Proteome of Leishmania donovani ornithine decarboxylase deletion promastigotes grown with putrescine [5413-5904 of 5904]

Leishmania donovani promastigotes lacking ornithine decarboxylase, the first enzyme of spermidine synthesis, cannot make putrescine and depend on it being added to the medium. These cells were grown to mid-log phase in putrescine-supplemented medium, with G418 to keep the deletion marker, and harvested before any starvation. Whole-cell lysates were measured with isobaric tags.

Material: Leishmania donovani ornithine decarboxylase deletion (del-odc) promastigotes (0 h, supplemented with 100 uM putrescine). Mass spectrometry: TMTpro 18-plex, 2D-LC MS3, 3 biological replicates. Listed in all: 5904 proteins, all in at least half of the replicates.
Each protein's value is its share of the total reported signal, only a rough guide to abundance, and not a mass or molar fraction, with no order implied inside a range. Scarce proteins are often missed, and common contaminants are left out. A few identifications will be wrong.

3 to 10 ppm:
LDBPK_020510 (Uncharacterized protein); LDBPK_030590 (Kinase-like protein); LDBPK_030920 (Uncharacterized protein); LDBPK_041030 (COPI associated protein, putative); LDBPK_060290 (Ribonuclease H1, putative); LDBPK_141190 (Kinesin K39, putative); LDBPK_160790 (Chitinase); LDBPK_181560 (RING-type domain-containing protein); LDBPK_191230 (Uncharacterized protein); LDBPK_211030 (RanBP2-type domain-containing protein); LDBPK_250880 (Uncharacterized protein); LDBPK_270570 (UBA domain-containing protein); LDBPK_281280 (AN1-type domain-containing protein); LDBPK_290560 (Exonuclease domain-containing protein); LDBPK_290670 (zf-C2HE domain-containing protein); LDBPK_301930 (Uncharacterized protein); LDBPK_302810 (Uncharacterized protein); LDBPK_303760 (Uncharacterized protein); LDBPK_320030 (C3H1-type domain-containing protein); LDBPK_320210 (Uncharacterized protein); LDBPK_321680 (Uncharacterized protein); LDBPK_321950 (Uncharacterized protein); LDBPK_330560 (Nfu_N domain-containing protein); LDBPK_331370 (ABC transporter, putative).
LDBPK_342170 (Uncharacterized protein); LDBPK_352370 (Protein kinase, putative); LDBPK_361110 (RNA editing complex protein MP61); LDBPK_363340 (Uncharacterized protein).

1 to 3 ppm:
KATNAL2 (Katanin p60 ATPase-containing subunit A-like 2); LDBPK_010240 (DNA excision/repair protein SNF2, putative); LDBPK_010450 (Ring finger domain/Zn-finger in ubiquitin-hydrolases and other protein, putative); LDBPK_010600 (Uncharacterized protein); LDBPK_010630 (DNA-damage inducible protein DDI1-like protein); LDBPK_020440 (Uncharacterized protein); LDBPK_020600 (Gamma-glutamyl phosphate reductase-like protein); LDBPK_030380 (GPR1/FUN34/yaaH family, putative); LDBPK_030540 (Uncharacterized protein); LDBPK_040190 (Surface antigen-like protein); LDBPK_040340 (MYND-type domain-containing protein); LDBPK_040390 (Uncharacterized protein).
LDBPK_040790 (Uncharacterized protein); LDBPK_040870 (Uncharacterized protein); LDBPK_040970 (Uncharacterized protein); LDBPK_040990 (Uncharacterized protein); LDBPK_041060 (Uncharacterized protein); LDBPK_044320 (PIPK domain-containing protein); LDBPK_050220 (Dual specificity phosphatase-like protein); LDBPK_050230 (Hydrogenase, putative); LDBPK_060210 (FHA domain-containing protein); LDBPK_060380 (C3H1-type domain-containing protein); LDBPK_060450 (Uncharacterized protein); LDBPK_060500 (Uncharacterized protein).
LDBPK_060620 (Uncharacterized protein); LDBPK_070260 (Mitochondrial calcium uptake 1, putative); LDBPK_070370 (Uncharacterized protein); LDBPK_070590 (PH-like domain-containing protein); LDBPK_070920 (RRM domain-containing protein); LDBPK_071010 (Uncharacterized protein); LDBPK_071040 (Polycystin cation channel PKD1/PKD2 domain-containing protein); LDBPK_071270 (Uncharacterized protein); LDBPK_080040 (Uncharacterized protein); LDBPK_080150 (DNA repair protein, putative); LDBPK_080170 (Uncharacterized protein); LDBPK_080190 (Uncharacterized protein).
LDBPK_080200 (Uncharacterized protein); LDBPK_080410 (Atg6 BARA domain-containing protein); LDBPK_080500 (Uncharacterized protein); LDBPK_080890 (Uncharacterized protein); LDBPK_090140 (Uncharacterized protein); LDBPK_090220 (Uncharacterized protein); LDBPK_090420 (Integral membrane transport protein, putative); LDBPK_090620 (CULT domain-containing protein); LDBPK_090640 (DNA helicase); LDBPK_090680 (PH domain-containing protein); LDBPK_091260 (Uncharacterized protein); LDBPK_091330 (Mitochondrial carrier protein, putative).
LDBPK_100180 (PDZ domain-containing protein); LDBPK_100660 (Endonuclease G, putative); LDBPK_100800 (Uncharacterized protein); LDBPK_110010 (Uncharacterized protein); LDBPK_110560 (Protein kinase, putative); LDBPK_110620 (Uncharacterized protein); LDBPK_110650 (Uncharacterized protein); LDBPK_110950 (Uncharacterized protein); LDBPK_120160 (Uncharacterized protein); LDBPK_120220 (Beta-lactamase family protein); LDBPK_120280 (Uncharacterized protein); LDBPK_120760 (SMP-LTD domain-containing protein).
LDBPK_131060 (Calmodulin, putative); LDBPK_131220 (Uncharacterized protein); LDBPK_131480 (Uncharacterized protein); LDBPK_140340 (Kinase); LDBPK_141150 (Uncharacterized protein); LDBPK_141230 (Uncharacterized protein); LDBPK_150380 (Abhydrolase_3 domain-containing protein); LDBPK_150450 (Uncharacterized protein); LDBPK_150860 (Dolichol phosphate-mannose biosynthesis regulatory protein); LDBPK_151300b (IQ calmodulin-binding motif family protein); LDBPK_160050 (P4Hc domain-containing protein); LDBPK_160110 (MORN repeat family protein).
LDBPK_160130 (Uncharacterized protein); LDBPK_160620 (Uncharacterized protein); LDBPK_160710 (Uncharacterized protein); LDBPK_160740 (Endonuclease/Exonuclease/phosphatase family protein); LDBPK_160800 (Membrane transport family protein); LDBPK_161530 (Uncharacterized protein); LDBPK_161600 (Uncharacterized protein); LDBPK_161740 (Clu domain-containing protein); LDBPK_170210 (Uncharacterized protein); LDBPK_170420 (EF-hand domain-containing protein); LDBPK_170600 (AAA domain-containing protein); LDBPK_170680 (ACB domain-containing protein).
LDBPK_170830 (Uncharacterized protein); LDBPK_170980 (Uncharacterized protein); LDBPK_171270 (Uncharacterized protein); LDBPK_171440 (Uncharacterized protein); LDBPK_171560 (Ion transport domain-containing protein); LDBPK_180160 (Lipase_3 domain-containing protein); LDBPK_180340 (Uncharacterized protein); LDBPK_180390 (Uncharacterized protein); LDBPK_180490 (BTB_2 domain-containing protein); LDBPK_180520 (Uncharacterized protein); LDBPK_180760 (C2H2-type domain-containing protein); LDBPK_180900 (Glycosyltransferase, putative).
LDBPK_181330 (C3H1-type domain-containing protein); LDBPK_181430 (PAP/OAS1 substrate-binding-related domain-containing protein); LDBPK_190110 (QA-SNARE protein putative); LDBPK_190280 (Uncharacterized protein); LDBPK_190360 (Protein kinase, putative); LDBPK_190450 (Uncharacterized protein); LDBPK_190730 (Methyltransf_12 domain-containing protein); LDBPK_190890 (CAP-Gly domain-containing protein); LDBPK_190930 (FYVE-type domain-containing protein); LDBPK_191020 (Uncharacterized protein); LDBPK_191040 (Diacylglycerol kinase catalytic domain family protein); LDBPK_191170 (Uncharacterized protein).
LDBPK_191640 (Protein kinase, putative); LDBPK_200540 (Delta-tubulin); LDBPK_200670 (TUTase domain-containing protein); LDBPK_200860 (TRUD domain-containing protein); LDBPK_200900 (Transcription elongation factor 1 domain-containing protein); LDBPK_201010 (Uncharacterized protein); LDBPK_201100 (Uncharacterized protein); LDBPK_201260 (DUF1935 domain-containing protein); LDBPK_201270 (DUF1935 domain-containing protein); LDBPK_201430 (Uncharacterized protein); LDBPK_201470 (Uncharacterized protein); LDBPK_210260 (Major vault protein-like protein).
LDBPK_210290 (Actin-like protein, putative); LDBPK_210620 (t-SNARE coiled-coil homology domain-containing protein); LDBPK_210710 (Uncharacterized protein); LDBPK_210740 (Histone deacetylase); LDBPK_211200 (Uncharacterized protein); LDBPK_211400 (Uncharacterized protein); LDBPK_211440 (Uncharacterized protein); LDBPK_211660 (Uncharacterized protein); LDBPK_211910 (Guanine nucleotide-binding protein subunit beta-like protein); LDBPK_212180 (GPI transamidase component GAA1, putative); LDBPK_220005 (SET domain-containing protein); LDBPK_220030 (Uncharacterized protein).
LDBPK_220240 (Uncharacterized protein); LDBPK_220580 (Uncharacterized protein); LDBPK_221180 (Uncharacterized protein); LDBPK_230440 (Uncharacterized protein); LDBPK_230500 (Trypanothione synthetase, putative); LDBPK_230890 (RRM domain-containing protein); LDBPK_231110 (Uncharacterized protein); LDBPK_231380 (Uncharacterized protein); LDBPK_231710 (Palmitoyltransferase); LDBPK_231940 (Uncharacterized protein); LDBPK_240660 (PPPDE domain-containing protein); LDBPK_240670 (Uncharacterized protein).
LDBPK_240910 (DNA-directed DNA polymerase); LDBPK_240970 (Rab-GAP TBC domain-containing protein); LDBPK_241040 (F-box domain-containing protein); LDBPK_241160 (Actin-interacting protein-like protein); LDBPK_241190 (Uncharacterized protein); LDBPK_241440 (Uncharacterized protein); LDBPK_241930 (Uncharacterized protein); LDBPK_250040 (Uncharacterized protein); LDBPK_250340 (B30.2/SPRY domain-containing protein); LDBPK_250360 (DUF1308 domain-containing protein); LDBPK_250450 (Transcription factor, putative); LDBPK_251150 (Uncharacterized protein).
LDBPK_251880 (Uncharacterized protein); LDBPK_252050 (Kinesin, putative); LDBPK_252340 (PHD-type domain-containing protein); LDBPK_260090 (Uncharacterized protein); LDBPK_260130 (Putative alanine racemase family protein); LDBPK_260250 (Uncharacterized protein); LDBPK_260440 (Uncharacterized protein); LDBPK_261050 (Uncharacterized protein); LDBPK_261190 (Aldo/keto reductase, putative); LDBPK_261330 (DNA ligase, putative); LDBPK_261410 (Cytochrome b5 heme-binding domain-containing protein); LDBPK_261480 (Uncharacterized protein).
LDBPK_261840 (Uncharacterized protein); LDBPK_262080 (Uncharacterized protein); LDBPK_262190 (Uncharacterized protein); LDBPK_262220 (Uncharacterized protein); LDBPK_262560 (Serine/threonine-protein phosphatase); LDBPK_262680 (Uncharacterized protein); LDBPK_270370 (ATPase, putative); LDBPK_270470 (Uncharacterized protein); LDBPK_271060 (Protein phosphatase); LDBPK_271840 (Uncharacterized protein); LDBPK_272030 (Lipase_3 domain-containing protein); LDBPK_272110 (Vitamin-K-epoxide reductase (warfarin-sensitive)).
LDBPK_272300 (Vesicle-associated membrane protein (Vamp), putative); LDBPK_280350 (C2H2-type domain-containing protein); LDBPK_280580 (DNA repair protein RAD51 homolog); LDBPK_280610 (Major surface protease gp63, putative); LDBPK_280850 (Putative dual-specificity protein phosphatase, putative); LDBPK_281780 (Protein kinase domain-containing protein); LDBPK_281800 (Zinc finger protein kinase-like); LDBPK_281810 (Sulfate transporter-like protein); LDBPK_281990 (Methyltransferase family protein); LDBPK_282160 (Uncharacterized protein); LDBPK_282640 (T-cell immunomodulatory protein TIP C2 domain-containing protein); LDBPK_283100 (Uncharacterized protein).
LDBPK_283180 (C3H1-type domain-containing protein); LDBPK_283220 (Uncharacterized protein); LDBPK_290050 (Uncharacterized protein); LDBPK_290130 (IQCH-like ATP-grasp domain-containing protein); LDBPK_290270 (Tubulin-tyrosine ligase family protein); LDBPK_290380 (Protein kinase-like protein); LDBPK_290680 (Phosphate transporter); LDBPK_290910 (RRM domain-containing protein); LDBPK_291290 (Uncharacterized protein); LDBPK_291310 (Uncharacterized protein); LDBPK_291340 (Uncharacterized protein); LDBPK_291480 (RNA binding protein, putative).
LDBPK_292200 (Short chain dehydrogenase family protein); LDBPK_292260 (Protein kinase, putative); LDBPK_292590 (Uncharacterized protein); LDBPK_292810 (Uncharacterized protein); LDBPK_300230 (Uncharacterized protein); LDBPK_300320 (SUN domain-containing protein); LDBPK_300410 (PAP2 family protein, putative); LDBPK_301040 (Autophagy_protein_5_(ATG5)/GeneDB:LmjF.30.0980); LDBPK_301220 (Uncharacterized protein); LDBPK_301330 (Uncharacterized protein); LDBPK_301430 (PSP1 C-terminal domain-containing protein); LDBPK_301630 (Ferric reductase, putative).
LDBPK_302060 (RING-type domain-containing protein); LDBPK_302150 (PNPLA domain-containing protein); LDBPK_302180 (RBR-type E3 ubiquitin transferase); LDBPK_302190 (RNA binding protein, putative); LDBPK_302440 (Uncharacterized protein); LDBPK_302500 (Uncharacterized protein); LDBPK_302710 (Uncharacterized protein); LDBPK_303070 (CNNM transmembrane domain-containing protein); LDBPK_303160 (S-adenosylmethionine decarboxylase proenzyme-like, putative); LDBPK_303420 (C3H1-type domain-containing protein); LDBPK_303530 (Casein kinase 1 isoform 2, putative); LDBPK_303540 (Uncharacterized protein).
LDBPK_310070 (Uncharacterized protein); LDBPK_310080 (Probable helicase A859L); LDBPK_310290 (Fe2OG dioxygenase domain-containing protein); LDBPK_310340 (Uncharacterized protein); LDBPK_310640 (Ribosomal protein L7Ae/L30e/S12e/Gadd45 family protein); LDBPK_311030 (RRM domain-containing protein); LDBPK_311680 (Sld5 domain-containing protein); LDBPK_311950 (RING-CH-type domain-containing protein); LDBPK_312770 (Uncharacterized protein); LDBPK_312840 (Kinetoplastid kinetochore protein 8); LDBPK_313130 (Uncharacterized protein); LDBPK_320340 (Uncharacterized protein).
LDBPK_320580 (Uncharacterized protein); LDBPK_320640 (Uncharacterized protein); LDBPK_320730 (Ubiquitin carrier protein 4, putative); LDBPK_320800 (Cyclin 9, putative); LDBPK_320970 (V-type proton ATPase subunit a); LDBPK_321070 (Uncharacterized protein); LDBPK_321310 (Ubiquitin hydrolase, putative); LDBPK_321600 (Uncharacterized protein); LDBPK_322210 (CMP/dCMP-type deaminase domain-containing protein); LDBPK_322610 (Uncharacterized protein); LDBPK_322750 (Uncharacterized protein); LDBPK_322940 (Transmembrane protein).
LDBPK_323000 (Uncharacterized protein); LDBPK_323290 (SWIM-type domain-containing protein); LDBPK_323640 (Uncharacterized protein); LDBPK_323690 (DEAD/DEAH box helicase, putative); LDBPK_323880 (Transmembrane protein 18); LDBPK_324030 (Uncharacterized protein); LDBPK_324090 (Uncharacterized protein); LDBPK_330330 (Beta-galactofuranosyltransferase-like protein); LDBPK_330500 (Uncharacterized protein); LDBPK_330520 (SET domain-containing protein); LDBPK_330830 (CYC2-like cyclin, putative); LDBPK_330850 (Uncharacterized protein).
LDBPK_330920 (Uncharacterized protein); LDBPK_330980 (Uncharacterized protein); LDBPK_331040 (Rhodanese domain-containing protein); LDBPK_331170 (Uncharacterized protein); LDBPK_331290 (Guanine nucleotide-binding protein subunit beta-like protein); LDBPK_331310 (Uncharacterized protein); LDBPK_331490 (Protein kinase, putative); LDBPK_331560 (RNA-binding protein, putative); LDBPK_331950 (Uncharacterized protein); LDBPK_332060 (Ribonuclease P); LDBPK_332260 (Kinesin-like protein); LDBPK_332620 (Recombinase rad51, putative).
LDBPK_332890 (DUF4520 domain-containing protein); LDBPK_333080 (Uncharacterized protein); LDBPK_333140 (Uncharacterized protein); LDBPK_333150 (Uncharacterized protein); LDBPK_333330 (Uncharacterized protein); LDBPK_340970 (Uncharacterized protein); LDBPK_341040 (Amastin-like protein); LDBPK_341080 (Uncharacterized protein); LDBPK_341140 (Lipase_3 domain-containing protein); LDBPK_341320 (IPPc domain-containing protein); LDBPK_341490 (Uncharacterized protein); LDBPK_341650 (Helicase C-terminal domain-containing protein).
LDBPK_341740 (Zeta_toxin domain-containing protein); LDBPK_341870 (Uncharacterized protein); LDBPK_342120 (Uncharacterized protein); LDBPK_343030 (Putative pyruvate/indole-pyruvate carboxylase, putative); LDBPK_343260 (Uncharacterized protein); LDBPK_343390 (Complex1_LYR_dom domain-containing protein); LDBPK_343550 (Uncharacterized protein); LDBPK_343560 (Actin-like protein, putative); LDBPK_343870 (Hypothetical_protein_conserved); LDBPK_343970 (Uncharacterized protein); LDBPK_344030 (Uncharacterized protein); LDBPK_350380 (Thioredoxin domain-containing protein).
LDBPK_350640 (Beta-fructofuranosidase-like protein); LDBPK_350890 (Telomere length regulation protein conserved domain-containing protein); LDBPK_350940 (Uncharacterized protein); LDBPK_351290 (Fe2OG dioxygenase domain-containing protein); LDBPK_351610 (Uncharacterized protein); LDBPK_351860 (Uncharacterized protein); LDBPK_352300 (Autophagy-related protein 2); LDBPK_352420 (SET domain-containing protein); LDBPK_353010 (UDENN domain-containing protein); LDBPK_353170 (Guanine nucleotide-binding protein subunit beta-like protein); LDBPK_353240 (Histidine phosphatase (Branch 1) family protein); LDBPK_353290 (Uncharacterized protein).
LDBPK_353480 (Uncharacterized protein); LDBPK_353600 (Uncharacterized protein); LDBPK_354020 (SP-RING-type domain-containing protein); LDBPK_354310 (Uncharacterized protein); LDBPK_354430 (DNA polymerase epsilon catalytic subunit); LDBPK_355350 (Uncharacterized protein); LDBPK_355370 (Uncharacterized protein); LDBPK_360440 (Uncharacterized protein); LDBPK_360540 (Mitochondrial carrier protein, putative); LDBPK_360550 (Uncharacterized protein); LDBPK_360820 (J domain-containing protein); LDBPK_360840 (Calpain catalytic domain-containing protein).
LDBPK_360920 (Protein kinase, putative); LDBPK_361640 (Uncharacterized protein); LDBPK_361680 (Universal minicircle sequence binding protein, putative); LDBPK_361760 (Uncharacterized protein); LDBPK_362120 (Uncharacterized protein); LDBPK_362210 (UDENN domain-containing protein); LDBPK_362560 (Caltractin, putative); LDBPK_362670 (Fatty acid hydroxylase domain-containing protein); LDBPK_362800 (Uncharacterized protein); LDBPK_362950 (40S ribosomal protein S24e); LDBPK_363070 (Uncharacterized protein); LDBPK_363140 (GTP-binding protein, putative).
LDBPK_363160 (Glutathione peroxidase); LDBPK_363610 (Glycosyl transferase-like protein); LDBPK_363830 (DUF1619 domain-containing protein); LDBPK_364060 (Uncharacterized protein); LDBPK_364150 (Uncharacterized protein); LDBPK_364390 (GlcNAc-1-P transferase); LDBPK_364450 (WD domain, G-beta repeat family protein); LDBPK_364600 (Alternative oxidase); LDBPK_364760 (Elongation factor-2 kinase-like protein); LDBPK_364950 (Methionine synthase reductase, mitochondrial-like protein); LDBPK_365190 (START domain-containing protein); LDBPK_365550 (Uncharacterized protein).
LDBPK_365560 (Uncharacterized protein); LDBPK_365640 (BCS1 N terminal family protein); LDBPK_365750 (Adiponectin receptor protein 1, putative); LDBPK_366090 (Uncharacterized protein); LDBPK_366390 (Uncharacterized protein); LDBPK_366400 (Uncharacterized protein); LDBPK_366430 (Galactose oxidase, central domain family protein); LDBPK_366800 (Cop9 signalosome complex subunit); LDBPK_366890 (Uncharacterized protein); LDBPK_366920 (Uncharacterized protein); LDBPK_366940 (Uncharacterized protein); LDBPK_367110 (ATPase, putative).
LDBPK_367190 (Uncharacterized protein); LDBPK_367360 (PSP1 C-terminal domain-containing protein).

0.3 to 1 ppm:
LDBPK_010810 (Uncharacterized protein); LDBPK_020100 (Non-specific serine/threonine protein kinase); LDBPK_030810 (Uncharacterized protein); LDBPK_050310 (Uncharacterized protein); LDBPK_050720 (Phophatase-like protein); LDBPK_050760 (Kinesin-like protein); LDBPK_061190 (Treble clef zinc finger domain-containing protein); LDBPK_070490 (Uncharacterized protein); LDBPK_071220 (Uncharacterized protein); LDBPK_090560 (Uncharacterized protein); LDBPK_091460 (F-box domain-containing protein); LDBPK_100130 (Uncharacterized protein); LDBPK_100810 (Uncharacterized protein); LDBPK_111040 (Uncharacterized protein); LDBPK_131020 (DNA-directed RNA polymerase ii 8.2 Kd polypeptide, putative); LDBPK_131470 (Leucine Rich repeats (2 copies), putative); LDBPK_140740 (Elongation of fatty acids protein); LDBPK_141360 (F420_oxidored domain-containing protein); LDBPK_150250 (Uncharacterized protein); LDBPK_160360 (Fe2OG dioxygenase domain-containing protein); LDBPK_161120 (Uncharacterized protein); LDBPK_161260 (REH2 DRSM domain-containing protein).
LDBPK_170650 (Uncharacterized protein); LDBPK_171170 (Hypothetical_protein_conserved); LDBPK_180720 (Uncharacterized protein); LDBPK_200500 (Glycerol-3-phosphate dehydrogenase-like protein); LDBPK_210360 (Uncharacterized protein); LDBPK_210380 (zf-U1 domain-containing protein); LDBPK_211540 (RING-type domain-containing protein); LDBPK_220210 (Uncharacterized protein); LDBPK_220530 (Glucoamylase-like protein); LDBPK_220570 (C3H1-type domain-containing protein); LDBPK_230640 (Uncharacterized protein); LDBPK_240980 (Uncharacterized protein); LDBPK_241660 (Uncharacterized protein); LDBPK_261110 (Uncharacterized protein); LDBPK_262410 (zf-primase domain-containing protein); LDBPK_270330 (Uncharacterized protein); LDBPK_270340 (TSNAXIP1_N domain-containing protein); LDBPK_271990 (Transmembrane protein); LDBPK_272180 (Uncharacterized protein); LDBPK_272190 (Uncharacterized protein); LDBPK_281270 (Leucine Rich repeat family protein); LDBPK_281830 (Uncharacterized protein).
LDBPK_281970 (Kinesin-like protein); LDBPK_282540 (Subtilisin-like serine peptidase); LDBPK_290600 (Uncharacterized protein); LDBPK_290700 (Uncharacterized protein); LDBPK_291690 (Uncharacterized protein); LDBPK_292780 (Serine/threonine-protein kinase Nek3, putative); LDBPK_303090 (Protein kinase-like protein); LDBPK_310910 (Amino acid permease 3); LDBPK_311630 (Leucine Rich repeat family protein); LDBPK_312510 (Uncharacterized protein); LDBPK_321640 (Clu domain-containing protein); LDBPK_321650 (Arf-GAP domain-containing protein); LDBPK_321740 (Uncharacterized protein); LDBPK_332450 (Cell division cycle 45 (CDC45), putative); LDBPK_332490 (ATP synthase regulation protein NCA2 family protein); LDBPK_333240 (Uncharacterized protein); LDBPK_340530 (Phosphoglycan beta 1,2 arabinosyltransferase, (SCA like)); LDBPK_341430 (Uncharacterized protein); LDBPK_343650 (Uncharacterized protein); LDBPK_350750 (FHA domain-containing protein); LDBPK_351620 (Concanavalin A-like lectin/glucanases family protein); LDBPK_351930 (Uncharacterized protein).
LDBPK_352840 (Uncharacterized protein); LDBPK_352890 (Cysteine desulfurase); LDBPK_353040 (Uncharacterized protein); LDBPK_354600 (Uncharacterized protein); LDBPK_354890 (Uncharacterized protein); LDBPK_355030 (Inositol phosphorylceramide synthase); LDBPK_355190 (Uncharacterized protein); LDBPK_355270 (Uncharacterized protein); LDBPK_360480 (Uncharacterized protein); LDBPK_361090 (Uncharacterized protein); LDBPK_361140 (Uncharacterized protein); LDBPK_361800 (Neurobeachin/beige protein); LDBPK_362080 (Fe2OG dioxygenase domain-containing protein); LDBPK_363350 (DNA topoisomerase); LDBPK_363400 (Uncharacterized protein); LDBPK_363840 (Nudix hydrolase-like protein); LDBPK_364400 (Sld5 domain-containing protein); LDBPK_366790 (Uncharacterized protein).

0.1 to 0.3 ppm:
LDBPK_090730 (Uncharacterized protein); LDBPK_091050 (Chorein N-terminal domain-containing protein); LDBPK_091120 (DNA-directed RNA polymerase III subunit, putative); LDBPK_130660 (Dual specificity phosphatase, catalytic domain family protein); LDBPK_171280 (Uncharacterized protein); LDBPK_181000 (Uncharacterized protein); LDBPK_181130 (Uncharacterized protein); LDBPK_181200 (Uncharacterized protein); LDBPK_220420 (Uncharacterized protein); LDBPK_221000 (Uncharacterized protein); LDBPK_270020 (Meckelin (Transmembrane protein 67) family protein); LDBPK_302940 (Uncharacterized protein); LDBPK_320110 (Mitochondrial carrier protein, putative); LDBPK_331360 (MFS_1_like domain-containing protein); LDBPK_341270 (Uncharacterized protein); LDBPK_352690 (Uncharacterized protein); LDBPK_355160 (Folate/biopterin transporter, putative).

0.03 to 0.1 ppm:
LDBPK_303550 (SP-RING-type domain-containing protein).